CL 82:17

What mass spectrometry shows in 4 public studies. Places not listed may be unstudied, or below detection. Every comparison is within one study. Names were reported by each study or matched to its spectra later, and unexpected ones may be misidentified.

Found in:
* brain (Mus musculus) [1 study]
* kidney (Mus musculus) [1 study]
* retina (Mus musculus) [1 study]
* sciatic nerve (Mus musculus) [1 study]
* blood plasma (Mus musculus) [1 study]
* heart (Mus musculus) [1 study]

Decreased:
* Fads2 knockout vs wild type, in brain of 8-10 week old male C57BL/6J mice: 1.8-fold (n=3)
* 10 days after rotator cuff tear vs before tear, in left supraspinatus muscle of rats: 2.3-fold (n=5)
* 30 days after rotator cuff tear vs before tear, in left supraspinatus muscle of rats: 2.4-fold (n=5)